Title: FOXA1, Hepatocyte nuclear factor 3-alpha, Homo sapiens [P55317]

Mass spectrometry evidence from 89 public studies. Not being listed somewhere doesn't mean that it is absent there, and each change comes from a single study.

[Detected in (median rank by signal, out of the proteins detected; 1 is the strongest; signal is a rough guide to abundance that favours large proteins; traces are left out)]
* VCaP cells | #1200 of 6300 (2 studies, 970 to 1400)
* mammary xenograft tumor (Homo sapiens with Mus musculus) | #1800 of 8100 (1 study)
* 22Rv1 cells | #1500 of 4900 (5 studies, 760 to 4600)
* LS174T cells | #1900 of 6000 (1 study)
* LNCaP cells | #2200 of 5000 (8 studies, middle half 1300 to 2600)
* SK-BR-3 cells | #2200 of 4500 (2 studies, 2100 to 2300)
* prostate cancer cells | #3400 of 9600 (1 study)
* prostate tumor orthograft (Homo sapiens with Mus musculus) | #2000 of 3000 (1 study)
* MCF7 and T47D cells | #3200 of 7400 (1 study)
* MCF7 cells | #3000 of 6400 (14 studies, middle half 1900 to 4600)
* mammary epithelial and breast cancer cell lines | #2700 of 4300 (1 study)
* BT-474 cells | #3700 of 7700 (2 studies, 2900 to 4400)
* T47D cells | #3300 of 5900 (1 study)
* TT cells | #3900 of 8100 (1 study)
* NCI-H660 cells | #4300 of 9500 (1 study)
* Caco-2 cells | #3200 of 5200 (3 studies, 2500 to 5000)
* DLD-1 cells | #3800 of 6700 (2 studies, 2500 to 5000)
* PC-3 cells | #4000 of 7500 (4 studies, 3200 to 5100)
* GP2d cells | #3900 of 6700 (1 study)
* hESC-derived organoids | #4100 of 7200 (1 study)
* patient-derived tumoroids | #4000 of 6600 (1 study)
* LS180 cells | #5200 of 11000 (1 study)
* prostate cancer organoids | #4200 of 7100 (1 study)
* LNCaP AI cells | #4100 of 6700 (1 study)
* H441 cells | #4500 of 7600 (3 studies, 1700 to 4900)
* HepG2 cells | #4700 of 8200 (7 studies, 3100 to 6500)
* breast tumor | #4400 of 6700 (1 study)
* Hep3B2.1-7 cells | #4500 of 6600 (1 study)
* MFM223 and MDA-MB-231 cells | #4600 of 6900 (1 study)
* HEK293 cells | #4700 of 7000 (3 studies, 1000 to 4800)
* KM12 cells | #4700 of 6700 (1 study)
* Caco-2 cells (Homo sapiens with Severe acute respiratory syndrome coronavirus 2) | #4900 of 7400 (1 study)
* MDA-MB-468 cells | #6000 of 11000 (1 study)
* Huh7 cells | #5900 of 9800 (3 studies, 5300 to 6200)
* BT-20 cells | #5500 of 8100 (1 study)
* SNU-C5 cells (Homo sapiens with Escherichia coli) | #6000 of 9100 (1 study)
* lung | #6100 of 8800 (1 study)

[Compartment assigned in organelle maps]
* nucleus | NCI-H2009 cells
* nucleosol | MCF7 cells

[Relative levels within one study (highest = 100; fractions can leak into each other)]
* prostate cancer cell lines 100, upper aerodigestive tract cancer cell lines 59, liver cancer cell lines 42, breast cancer cell lines 37, down to autonomic ganglia cancer cell lines 2
* LCC2 cells 100, SK-BR-3 cells 77, MCF7 cells 65, HCC1954 cells 56, down to HCC1187 cells 11
* HCC1419 cells 100, T47D cells 77, MCF7 cells 64, CAL-51 cells 32, down to MDA-MB-157 cells 19
* MDA-MB-453 cells 100, SUM185PE cells 68, HCC1937 cells 44, MDA-MB-468 cells 41, down to HCC2157 cells 30
* TT cells 100, SU.86.86 cells 18
* HuH-1 cells 100, HepG2 cells 51, Huh7 cells 42, Hep3B cells 35, down to PLC/PRF/5 cells 3
* MCF7 cells 100, NCI-H2030 cells 16, A431 cells 5
* LNCaP cells 100, MCF7 cells 12, K562 cells 4, HEK293 cells 1
* HuH-1 cells 100, HepG2 cells 51, Huh7 cells 42, Hep3B cells 34, down to PLC/PRF/5 cells 3

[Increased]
* 22Rv1 prostate cancer cells vs benign RWPE-1 cells, both in MEM — human 22Rv1 prostate cancer cells vs human RWPE-1 benign prostate epithelial cells — quantified only in 22Rv1 (n=3)
* chronic heat stress 39 °C for 4 days vs 37 °C, Hsp90α knockout — human HEK293T cells — 2.5-fold (n=3)
* 50 µM mitragynine (24 h) vs DMSO vehicle — human HT-29 colorectal adenocarcinoma cells — 1.7-fold (n=5)
* LNCaP prostate cancer cells vs benign RWPE-1 cells, both in MEM — human LNCaP prostate cancer cells vs human RWPE-1 benign prostate epithelial cells — quantified only in LNCaP (n=3)
* JNJ-64619178 plus indisulam (96 h) vs DMSO — human PSN1 pancreatic cancer cells — 1.6-fold (n=8)

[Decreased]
* long-term zinc treatment vs untreated — human 22Rv1 prostate cancer cells — 1.8-fold (n=3)
* PeS-9 (4 µM, 48 h) vs DMSO vehicle — human 22Rv1 prostate cancer cells — 1.8-fold (n=3)
* TNFa-mix vs untreated — human Caco-2 cells — 2-fold (n=6)
* ancestral SARS-CoV-2 (3 days) vs not infected — human Calu-3 lung adenocarcinoma cells — 1.3-fold (n=3)
* COX6B1 knockout vs wild type — human HEK293 cells — 2.2-fold (n=3)
* compound T (48 h) vs DMSO — human LNCaP cells — 1.9-fold (n=3)
* IFN-γ (48 h) vs no IFN-γ, both with PTP4A1 siRNA — human NCI-H1944 lung adenocarcinoma cells — 1.3-fold (n=3)
* day 59 duct-like organoids vs day 13 pancreatic progenitors — pancreatic cells differentiated in vitro from human embryonic stem cell line HUES8 — 1.6-fold (n=3)
* compound T (48 h) vs DMSO — human PC3 cells — 1.7-fold (n=3)
* hypoxia vs normoxia, both at pH 7.4 — human SW1222 colorectal cancer cells — 1.7-fold (n=3)
* hypoxia vs normoxia, both at pH 6.4 — human SW1222 colorectal cancer cells — 1.9-fold (n=3)

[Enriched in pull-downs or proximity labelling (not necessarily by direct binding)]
* ARNTL pull-down vs IgG, enzalutamide-resistant 42D cells — RIME pull-downs from human 42D enzalutamide-resistant prostate cancer cells — 3.9-fold (n=4)
* MAFG miniTurbo pull-down (DMSO) vs NLS-miniTurbo control — streptavidin pull-downs of biotinylated proteins from human HEK293T cells expressing miniTurbo fusions — quantified only in MAFG DMSO (n=2)
* ARNTL pull-down vs IgG, cells in FBS — RIME pull-downs from human LNCaP prostate cancer cells — 2.6-fold (n=4)
* ARNTL pull-down vs IgG, cells treated with enzalutamide for 48 h — RIME pull-downs from human LNCaP prostate cancer cells — 3-fold (n=4)
* FOXA1-BioID vs GFP-BioID — streptavidin pull-downs of BioID fusions from human LNCaP cells — 73-fold (n=3)
* ERα-Flag BAR without doxycycline vs with doxycycline (ERα-Flag silenced) — anti-Flag BAR pull-downs from human MCF7-Tet-Off cells with inducible ERα-Flag — 26-fold (n=3)
* ERα BAR vs no-primary-antibody control — BAR pull-downs from human MCF7 cells — quantified only in ERα BAR (n=3)
* anti-ER pull-down vs rabbit IgG, both DMSO-treated — RIME pull-downs from human MCF7 cells — quantified only in ER DMSO (n=4)
* FOXA1-BioID vs GFP-BioID — streptavidin pull-downs of BioID fusions from human NCI-H660 cells — quantified only in FOXA1 bait (n=3)
* FOXA2-BioID vs GFP-BioID — streptavidin pull-downs of BioID fusions from human NCI-H660 cells — quantified only in FOXA2 bait (n=3)
* SUMO2/3 pull-down vs IgG control pull-down, vehicle-treated — RIME chromatin pull-downs from human VCaP cells — 21-fold (n=3)
* AR pull-down vs normal rabbit serum control pull-down, both with DHT for 2 h — RIME chromatin pull-downs from human VCaP cells — quantified only in AR DMSO DHT (n=3)

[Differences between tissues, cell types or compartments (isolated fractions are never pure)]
* PC3 vs 22RV1 cells, both vehicle controls in full medium — Homo sapiens — 18-fold lower (n=2)

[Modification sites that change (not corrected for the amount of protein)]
* K160 acetylation (P55317): MS-275 (3 µM, 6 h) vs untreated — human HAP1 cells — 1.3-fold lower (n=3)
* K160 acetylation (P55317): MS-275 (3 µM, 24 h) vs untreated — human HAP1 cells — 1.8-fold lower (n=3)
* K160 acetylation (P55317): HDAC3 knockout with catalytically inactive HDAC3 vs wild type — human HAP1 cells — 2.5-fold lower (n=3)
* K270 acetylation (P55317): HDAC3 knockout with catalytically inactive HDAC3 vs wild type — human HAP1 cells — 2.6-fold lower (n=3)
* S234 phosphorylation (P55317): vvDD-IL2 vaccinia virus infection vs mock — human PANC-1 pancreatic carcinoma cells — 1.5-fold lower (n=4)
* S307 phosphorylation (P55317): hypoxia and glucose deprivation vs normoxia and glucose-replete — human 5637 bladder cancer cells — 2.1-fold lower (n=3)
* S307 phosphorylation (P55317): MRTX1257 (72 h) vs DMSO — human NCI-H358 lung cancer cells — 1.8-fold higher (n=4)
* S307 phosphorylation (P55317): hypoxia and glucose deprivation vs normoxia and glucose-replete — human T24 bladder cancer cells — 2.3-fold lower (n=3)
* S331 phosphorylation (P55317): MRTX1257 (24 h) vs DMSO — human NCI-H358 lung cancer cells — 2-fold higher (n=4)
* S331 phosphorylation (P55317): MRTX1257 (72 h) vs DMSO — human NCI-H358 lung cancer cells — 1.7-fold higher (n=4)
* S331 phosphorylation (P55317): hypoxia and glucose deprivation vs normoxia and glucose-replete — human T24 bladder cancer cells — 2.2-fold lower (n=3)
* T351 phosphorylation (P55317): 10% serum (10 min) vs untreated — human BT-474 cells — 2.3-fold higher (n=4)